# Protein abundance in uninfected J774A.1 mouse macrophages (1 to 214 of 429)

J774A.1 is a mouse macrophage-like cell line used to model host interactions with mycobacteria. These uninfected cells, grown in serum-containing medium, are the reference for cells infected with Mycobacterium smegmatis.

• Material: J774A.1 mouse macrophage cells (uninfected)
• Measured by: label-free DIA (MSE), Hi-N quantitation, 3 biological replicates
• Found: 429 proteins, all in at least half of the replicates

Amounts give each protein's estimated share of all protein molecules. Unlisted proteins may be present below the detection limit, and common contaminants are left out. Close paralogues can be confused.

| Symbol | Accession | Name | Abundance (%) | Seen in |
| --- | --- | --- | --- | --- |
| Actb/Actg1 | P60710 | Actin, cytoplasmic 1 | 15 | 3/3 |
| H4c1 | P62806 | Histone H4 | 5.4 | 3/3 |
| H3-5/H3c1/H3c2/… | P02301 | Histone H3.3C | 2.1 | 3/3 |
| Pgam1/Pgam2 | Q9DBJ1 | Phosphoglycerate mutase 1 | 1.5 | 3/3 |
| Rpl27 | P61358 | Large ribosomal subunit protein eL27 | 1.5 | 3/3 |
| Tubb5 | P99024 | Tubulin beta-5 chain | 1.3 | 3/3 |
| H2bc7/H2bc3/H2bc12/… | P10853 | Histone H2B type 1-F/J/L | 1.3 | 3/3 |
| Coro1a | O89053 | Coronin-1A | 1.3 | 3/3 |
| Hsp90ab1 | P11499 | Heat shock protein HSP 90-beta | 1.2 | 3/3 |
| Ppia | P17742 | Peptidyl-prolyl cis-trans isomerase A | 0.98 | 3/3 |
| Ncl | P09405 | Nucleolin | 0.91 | 3/3 |
| Rack1 | P68040 | Small ribosomal subunit protein RACK1 | 0.88 | 3/3 |
| Gapdh | P16858 | Glyceraldehyde-3-phosphate dehydrogenase | 0.87 | 3/3 |
| Rpl4 | Q9D8E6 | Large ribosomal subunit protein uL4 | 0.78 | 3/3 |
| Eef1a1 | P10126 | Elongation factor 1-alpha 1 | 0.74 | 3/3 |
| Plec | Q9QXS1 | Plectin | 0.73 | 3/3 |
| Rpl7a | P12970 | Large ribosomal subunit protein eL8 | 0.69 | 3/3 |
| Cfl1/Cfl2 | P18760 | Cofilin-1 | 0.66 | 3/3 |
| H1-4 | P43274 | Histone H1.4 | 0.64 | 3/3 |
| H1-3/H1-2/H1-6 | P43277 | Histone H1.3 | 0.6 | 3/3 |
| Pkm | P52480 | Pyruvate kinase PKM | 0.57 | 3/3 |
| Myh9 | Q8VDD5 | Myosin-9 | 0.57 | 3/3 |
| Rps3 | P62908 | Small ribosomal subunit protein uS3 | 0.55 | 3/3 |
| Rpl19 | P84099 | Large ribosomal subunit protein eL19 | 0.51 | 3/3 |
| Ldha | P06151 | L-lactate dehydrogenase A chain | 0.51 | 3/3 |
| Rps27a/Ubb/Ubc/… | P62983 | Ubiquitin-ribosomal protein eS31 fusion protein | 0.5 | 3/3 |
| Rpl10 | Q6ZWV3 | Large ribosomal subunit protein uL16 | 0.5 | 3/3 |
| Rps2 | P25444 | Small ribosomal subunit protein uS5 | 0.49 | 3/3 |
| Rplp0 | P14869 | Large ribosomal subunit protein uL10 | 0.49 | 3/3 |
| H1-5 | P43276 | Histone H1.5 | 0.46 | 3/3 |
| Rac2/Rac1/Rac3 | Q05144 | Ras-related C3 botulinum toxin substrate 2 | 0.45 | 3/3 |
| Rpl3 | P27659 | Large ribosomal subunit protein uL3 | 0.43 | 3/3 |
| Rpl36 | P47964 | Large ribosomal subunit protein eL36 | 0.43 | 3/3 |
| Rpl12 | P35979 | Large ribosomal subunit protein uL11 | 0.42 | 3/3 |
| Rps6 | P62754 | Small ribosomal subunit protein eS6 | 0.42 | 3/3 |
| Cltc | Q68FD5 | Clathrin heavy chain 1 | 0.4 | 3/3 |
| Vim/Des/Prph/… | P20152 | Vimentin | 0.4 | 3/3 |
| Myl12b/Myl9 | Q3THE2 | Myosin regulatory light chain 12B | 0.39 | 3/3 |
| Tkt | P40142 | Transketolase | 0.39 | 3/3 |
| Actr3/Actr3b | Q99JY9 | Actin-related protein 3 | 0.39 | 3/3 |
| Rps3a | P97351 | Small ribosomal subunit protein eS1 | 0.38 | 3/3 |
| Psmd1 | Q3TXS7 | 26S proteasome non-ATPase regulatory subunit 1 | 0.38 | 3/3 |
| Calr | P14211 | Calreticulin | 0.38 | 3/3 |
| Rpl18 | P35980 | Large ribosomal subunit protein eL18 | 0.38 | 3/3 |
| Npm1 | Q61937 | Nucleophosmin | 0.38 | 3/3 |
| Rpl22 | P67984 | Large ribosomal subunit protein eL22 | 0.37 | 3/3 |
| Eef2 | P58252 | Elongation factor 2 | 0.36 | 3/3 |
| Rps14 | P62264 | Small ribosomal subunit protein uS11 | 0.35 | 3/3 |
| Rplp2 | P99027 | Large ribosomal subunit protein P2 | 0.34 | 3/3 |
| Rpl31 | P62900 | Large ribosomal subunit protein eL31 | 0.34 | 3/3 |
| Atp5f1a | Q03265 | ATP synthase F(1) complex subunit alpha, mitochondrial | 0.34 | 3/3 |
| Hsp90b1 | P08113 | Endoplasmin | 0.33 | 3/3 |
| Hspa5 | P20029 | Endoplasmic reticulum chaperone BiP | 0.33 | 3/3 |
| Rpl18a | P62717 | Large ribosomal subunit protein eL20 | 0.33 | 3/3 |
| Rps8 | P62242 | Small ribosomal subunit protein eS8 | 0.33 | 3/3 |
| Canx | P35564 | Calnexin | 0.33 | 3/3 |
| Pgk1 | P09411 | Phosphoglycerate kinase 1 | 0.32 | 3/3 |
| Rpl23 | P62830 | Large ribosomal subunit protein uL14 | 0.32 | 3/3 |
| Hnrnpl | Q8R081 | Heterogeneous nuclear ribonucleoprotein L | 0.32 | 3/3 |
| Ehmt1 | Q5DW34 | Histone-lysine N-methyltransferase EHMT1 | 0.32 | 3/3 |
| Rpl7 | P14148 | Large ribosomal subunit protein uL30 | 0.32 | 3/3 |
| Vdac2 | Q60930 | Non-selective voltage-gated ion channel VDAC2 | 0.32 | 3/3 |
| Rpl13 | P47963 | Large ribosomal subunit protein eL13 | 0.31 | 3/3 |
| Myh11 | O08638 | Myosin-11 | 0.31 | 3/3 |
| Rpl30 | P62889 | Large ribosomal subunit protein eL30 | 0.31 | 3/3 |
| Rpl13a | P19253 | Large ribosomal subunit protein uL13 | 0.31 | 3/3 |
| Hnrnpa1 | P49312 | Heterogeneous nuclear ribonucleoprotein A1 | 0.31 | 3/3 |
| Msn | P26041 | Moesin | 0.3 | 3/3 |
| Arpc1b | Q9WV32 | Actin-related protein 2/3 complex subunit 1B | 0.3 | 3/3 |
| Atp5f1b | P56480 | ATP synthase F(1) complex catalytic subunit beta, mitochondrial | 0.3 | 3/3 |
| Myh10 | Q61879 | Myosin-10 | 0.3 | 3/3 |
| Rps17 | P63276 | Small ribosomal subunit protein eS17 | 0.29 | 3/3 |
| Rpl14 | Q9CR57 | Large ribosomal subunit protein eL14 | 0.29 | 3/3 |
| Rpl5 | P47962 | Large ribosomal subunit protein uL18 | 0.29 | 3/3 |
| Anxa2 | P07356 | Annexin A2 | 0.29 | 3/3 |
| Cct5 | P80316 | T-complex protein 1 subunit epsilon | 0.29 | 3/3 |
| Rps11 | P62281 | Small ribosomal subunit protein uS17 | 0.29 | 3/3 |
| Atp1a2 | Q6PIE5 | Sodium/potassium-transporting ATPase subunit alpha-2 | 0.29 | 3/3 |
| Uqcrc1 | Q9CZ13 | Cytochrome b-c1 complex subunit 1, mitochondrial | 0.28 | 3/3 |
| Rpl15 | Q9CZM2 | Large ribosomal subunit protein eL15 | 0.28 | 3/3 |
| Iap | P03975 | IgE-binding protein | 0.28 | 3/3 |
| Ddx5 | Q61656 | Probable ATP-dependent RNA helicase DDX5 | 0.28 | 3/3 |
| Dnm2/Dnm3 | P39054 | Dynamin-2 | 0.27 | 3/3 |
| Kalrn | A2CG49 | Kalirin | 0.27 | 3/3 |
| Msr1 | P30204 | Macrophage scavenger receptor types I and II | 0.27 | 3/3 |
| Pa2g4 | P50580 | Proliferation-associated protein 2G4 | 0.27 | 3/3 |
| Fasn | P19096 | Fatty acid synthase | 0.26 | 3/3 |
| Wdr1 | O88342 | WD repeat-containing protein 1 | 0.26 | 3/3 |
| M6pr | P24668 | Cation-dependent mannose-6-phosphate receptor | 0.26 | 3/3 |
| Rpl35a | O55142 | Large ribosomal subunit protein eL33 | 0.26 | 3/3 |
| Vdac1 | Q60932 | Non-selective voltage-gated ion channel VDAC1 | 0.25 | 3/3 |
| Rpl8 | P62918 | Large ribosomal subunit protein uL2 | 0.25 | 3/3 |
| Mcm5 | P49718 | DNA replication licensing factor MCM5 | 0.25 | 3/3 |
| Hsp90aa1 | P07901 | Heat shock protein HSP 90-alpha | 0.24 | 3/3 |
| Fbl/Fbll1 | P35550 | rRNA 2'-O-methyltransferase fibrillarin | 0.24 | 3/3 |
| Rps13 | P62301 | Small ribosomal subunit protein uS15 | 0.24 | 3/3 |
| Slc25a5/Slc25a31 | P51881 | ADP/ATP translocase 2 | 0.24 | 3/3 |
| Tuba4a/Tuba8 | P68368 | Tubulin alpha-4A chain | 0.23 | 3/3 |
| Hspa8 | P63017 | Heat shock cognate 71 kDa protein | 0.23 | 3/3 |
| Psmd3 | P14685 | 26S proteasome non-ATPase regulatory subunit 3 | 0.23 | 3/3 |
| Cdc37 | Q61081 | Hsp90 co-chaperone Cdc37 | 0.23 | 3/3 |
| Rpl23a | P62751 | Large ribosomal subunit protein uL23 | 0.23 | 3/3 |
| Got2 | P05202 | Aspartate aminotransferase, mitochondrial | 0.22 | 3/3 |
| Hspd1 | P63038 | 60 kDa heat shock protein, mitochondrial | 0.22 | 3/3 |
| Aprt | P08030 | Adenine phosphoribosyltransferase | 0.22 | 3/3 |
| Phb1 | P67778 | Prohibitin 1 | 0.22 | 3/3 |
| Vcp | Q01853 | Transitional endoplasmic reticulum ATPase | 0.22 | 3/3 |
| Rpl34 | Q9D1R9 | Large ribosomal subunit protein eL34 | 0.21 | 3/3 |
| Rpl10a | P53026 | Large ribosomal subunit protein uL1 | 0.21 | 3/3 |
| Clic1 | Q9Z1Q5 | Chloride intracellular channel protein 1 | 0.21 | 3/3 |
| Flna | Q8BTM8 | Filamin-A | 0.21 | 3/3 |
| Lcorl | Q3U285 | Ligand-dependent nuclear receptor corepressor-like protein | 0.21 | 3/3 |
| Rps9 | Q6ZWN5 | Small ribosomal subunit protein uS4 | 0.21 | 3/3 |
| Slc25a3 | Q8VEM8 | Solute carrier family 25 member 3 | 0.21 | 3/3 |
| Actr2 | P61161 | Actin-related protein 2 | 0.21 | 3/3 |
| Rpl9 | P51410 | Large ribosomal subunit protein uL6 | 0.2 | 3/3 |
| Tubb6 | Q922F4 | Tubulin beta-6 chain | 0.2 | 3/3 |
| Prdx1 | P35700 | Peroxiredoxin-1 | 0.2 | 3/3 |
| Lmnb1 | P14733 | Lamin-B1 | 0.2 | 3/3 |
| Hnrnph1/Hnrnph2 | O35737 | Heterogeneous nuclear ribonucleoprotein H | 0.2 | 3/3 |
| Rps27/Rps27l | Q6ZWU9 | Small ribosomal subunit protein eS27 | 0.2 | 3/3 |
| Gnai2 | P08752 | Guanine nucleotide-binding protein G(i) subunit alpha-2 | 0.2 | 3/3 |
| Cntrl | A2AL36 | Centriolin | 0.19 | 3/3 |
| Copb2 | O55029 | Coatomer subunit beta' | 0.19 | 3/3 |
| Psmc2 | P46471 | 26S proteasome regulatory subunit 7 | 0.19 | 3/3 |
| Tmed9/Tmed4 | Q99KF1 | Transmembrane emp24 domain-containing protein 9 | 0.19 | 3/3 |
| Atp5pd | Q9DCX2 | ATP synthase peripheral stalk subunit d, mitochondrial | 0.19 | 3/3 |
| Pdia3 | P27773 | Protein disulfide-isomerase A3 | 0.19 | 3/3 |
| Srsf1 | Q6PDM2 | Serine/arginine-rich splicing factor 1 | 0.19 | 3/3 |
| Srsf2 | Q62093 | Serine/arginine-rich splicing factor 2 | 0.18 | 3/3 |
| Cyb5b | Q9CQX2 | Cytochrome b5 type B | 0.18 | 3/3 |
| Atp5pf | P97450 | ATP synthase peripheral stalk subunit F6, mitochondrial | 0.18 | 3/3 |
| Actbl2 | Q8BFZ3 | Beta-actin-like protein 2 | 0.18 | 3/3 |
| Cad | B2RQC6 | Multifunctional protein CAD | 0.18 | 3/3 |
| Atp1a1 | Q8VDN2 | Sodium/potassium-transporting ATPase subunit alpha-1 | 0.18 | 3/3 |
| Eif4a1 | P60843 | Eukaryotic initiation factor 4A-I | 0.18 | 3/3 |
| Akr1a1 | Q9JII6 | Aldo-keto reductase family 1 member A1 | 0.18 | 3/3 |
| Rpl27a | P14115 | Large ribosomal subunit protein uL15 | 0.17 | 3/3 |
| Cyb5a | P56395 | Cytochrome b5 | 0.17 | 3/3 |
| Phb2 | O35129 | Prohibitin-2 | 0.17 | 3/3 |
| Ran/Rasl2-9 | P62827 | GTP-binding nuclear protein Ran | 0.17 | 3/3 |
| Actn4 | P57780 | Alpha-actinin-4 | 0.17 | 3/3 |
| Eif2s3x | Q9Z0N1 | Eukaryotic translation initiation factor 2 subunit 3, X-linked | 0.17 | 3/3 |
| Hspa9 | P38647 | Stress-70 protein, mitochondrial | 0.17 | 3/3 |
| Cct4 | P80315 | T-complex protein 1 subunit delta | 0.17 | 3/3 |
| Rab1b/Rab1a | Q9D1G1 | Ras-related protein Rab-1B | 0.17 | 3/3 |
| Srsf3 | P84104 | Serine/arginine-rich splicing factor 3 | 0.17 | 3/3 |
| Rbbp7 | Q60973 | Histone-binding protein RBBP7 | 0.17 | 3/3 |
| Hnrnpu | Q8VEK3 | Heterogeneous nuclear ribonucleoprotein U | 0.17 | 3/3 |
| Rpl17 | Q9CPR4 | Large ribosomal subunit protein uL22 | 0.17 | 3/3 |
| Ddx3x/D1Pas1/Ddx3y | Q62167 | ATP-dependent RNA helicase DDX3X | 0.16 | 3/3 |
| Ybx1/Ybx2 | P62960 | Y-box-binding protein 1 | 0.16 | 3/3 |
| Tcp1 | P11983 | T-complex protein 1 subunit alpha | 0.16 | 3/3 |
| Anxa5 | P48036 | Annexin A5 | 0.16 | 3/3 |
| Sox18 | P43680 | Transcription factor SOX-18 | 0.16 | 3/3 |
| Ctsd | P18242 | Cathepsin D | 0.16 | 3/3 |
| Ywhaz | P63101 | 14-3-3 protein zeta/delta | 0.16 | 3/3 |
| Eprs1 | Q8CGC7 | Bifunctional glutamate/proline--tRNA ligase | 0.16 | 3/3 |
| Dnmt1 | P13864 | DNA (cytosine-5)-methyltransferase 1 | 0.16 | 3/3 |
| Eif2s1 | Q6ZWX6 | Eukaryotic translation initiation factor 2 subunit 1 | 0.16 | 3/3 |
| Rpn1 | Q91YQ5 | Dolichyl-diphosphooligosaccharide--protein glycosyltransferase subunit 1 | 0.16 | 3/3 |
| Lcp1 | Q61233 | Plastin-2 | 0.16 | 3/3 |
| Dhx9 | O70133 | ATP-dependent RNA helicase A | 0.15 | 3/3 |
| Hspa1b/Hspa1a | P17879 | Heat shock 70 kDa protein 1B | 0.15 | 3/3 |
| Glud1 | P26443 | Glutamate dehydrogenase 1, mitochondrial | 0.15 | 3/3 |
| Rps26 | P62855 | Small ribosomal subunit protein eS26 | 0.15 | 3/3 |
| Lmna | P48678 | Prelamin-A/C | 0.15 | 3/3 |
| Gclm | O09172 | Glutamate--cysteine ligase regulatory subunit | 0.15 | 3/3 |
| Nap1l1 | P28656 | Nucleosome assembly protein 1-like 1 | 0.15 | 3/3 |
| Eif3l | Q8QZY1 | Eukaryotic translation initiation factor 3 subunit L | 0.15 | 3/3 |
| Hnrnpab | Q99020 | Heterogeneous nuclear ribonucleoprotein A/B | 0.15 | 3/3 |
| Tars1 | Q9D0R2 | Threonine--tRNA ligase 1, cytoplasmic | 0.15 | 3/3 |
| Uqcrc2 | Q9DB77 | Cytochrome b-c1 complex subunit 2, mitochondrial | 0.14 | 3/3 |
| Cct3 | P80318 | T-complex protein 1 subunit gamma | 0.14 | 3/3 |
| Rcc2 | Q8BK67 | Protein RCC2 | 0.14 | 3/3 |
| Spcs2 | Q9CYN2 | Signal peptidase complex subunit 2 | 0.14 | 3/3 |
| Calm1/Calm2/Calm3 | P0DP26 | Calmodulin-1 | 0.14 | 3/3 |
| Atp5pb | Q9CQQ7 | ATP synthase peripheral stalk subunit b, mitochondrial | 0.14 | 2/3 |
| Tmpo | Q61029 | Lamina-associated polypeptide 2, isoforms beta/delta/epsilon/gamma | 0.14 | 3/3 |
| Shmt2 | Q9CZN7 | Serine hydroxymethyltransferase, mitochondrial | 0.14 | 3/3 |
| Hnrnpd/Hnrnpdl | Q60668 | Heterogeneous nuclear ribonucleoprotein D0 | 0.14 | 3/3 |
| Dnaja2 | Q9QYJ0 | DnaJ homolog subfamily A member 2 | 0.13 | 3/3 |
| Anxa4 | P97429 | Annexin A4 | 0.13 | 3/3 |
| Mcm2 | P97310 | DNA replication licensing factor MCM2 | 0.13 | 3/3 |
| Myl6/Myl6b | Q60605 | Myosin light polypeptide 6 | 0.13 | 3/3 |
| Cdk1/Cdk2/Cdk3 | P11440 | Cyclin-dependent kinase 1 | 0.13 | 3/3 |
| Atp2a2 | O55143 | Sarcoplasmic/endoplasmic reticulum calcium ATPase 2 | 0.13 | 3/3 |
| Tuba1c | P68373 | Tubulin alpha-1C chain | 0.13 | 3/3 |
| Rnh1 | Q91VI7 | Ribonuclease inhibitor | 0.13 | 3/3 |
| Mpeg1 | A1L314 | Macrophage-expressed gene 1 protein | 0.13 | 3/3 |
| P4hb | P09103 | Protein disulfide-isomerase | 0.13 | 3/3 |
| Pcna | P17918 | Proliferating cell nuclear antigen | 0.13 | 3/3 |
| Eno1 | P17182 | Alpha-enolase | 0.12 | 3/3 |
| Pgd | Q9DCD0 | 6-phosphogluconate dehydrogenase, decarboxylating | 0.12 | 3/3 |
| Cyc1 | Q9D0M3 | Cytochrome c1, heme protein, mitochondrial | 0.12 | 3/3 |
| Syncrip | Q7TMK9 | Heterogeneous nuclear ribonucleoprotein Q | 0.12 | 3/3 |
| Tomm40 | Q9QYA2 | Mitochondrial import receptor subunit TOM40 homolog | 0.12 | 3/3 |
| Eif3a | P23116 | Eukaryotic translation initiation factor 3 subunit A | 0.12 | 3/3 |
| Rps4x | P62702 | Small ribosomal subunit protein eS4 | 0.12 | 3/3 |
| Hdlbp | Q8VDJ3 | Vigilin | 0.12 | 3/3 |
| Tnip1 | Q9WUU8 | TNFAIP3-interacting protein 1 | 0.12 | 3/3 |
| Dhx15 | O35286 | ATP-dependent RNA helicase DHX15 | 0.12 | 3/3 |
| Adh5 | P28474 | Alcohol dehydrogenase class-3 | 0.12 | 3/3 |
| Clic4 | Q9QYB1 | Chloride intracellular channel protein 4 | 0.12 | 3/3 |
| Rhog/Rhoq/Rhoj | P84096 | Rho-related GTP-binding protein RhoG | 0.12 | 3/3 |
| Hnrnpm | Q9D0E1 | Heterogeneous nuclear ribonucleoprotein M | 0.12 | 3/3 |
| Atp6v1b2/Atp6v1b1 | P62814 | V-type proton ATPase subunit B, brain isoform | 0.12 | 3/3 |
| Hnrnpa2b1 | O88569 | Heterogeneous nuclear ribonucleoproteins A2/B1 | 0.12 | 2/3 |
| Rpn2 | Q9DBG6 | Dolichyl-diphosphooligosaccharide--protein glycosyltransferase subunit 2 | 0.12 | 3/3 |
| Eftud2 | O08810 | 116 kDa U5 small nuclear ribonucleoprotein component | 0.11 | 3/3 |
| Cs | Q9CZU6 | Citrate synthase, mitochondrial | 0.11 | 3/3 |
| Anxa7 | Q07076 | Annexin A7 | 0.11 | 3/3 |
| Sqstm1 | Q64337 | Sequestosome-1 | 0.11 | 3/3 |
| Eif3d | O70194 | Eukaryotic translation initiation factor 3 subunit D | 0.11 | 3/3 |

Actin, histones, tubulin and ribosomal proteins rank highest. The haematopoietic actin regulator coronin-1A is also among the most abundant proteins.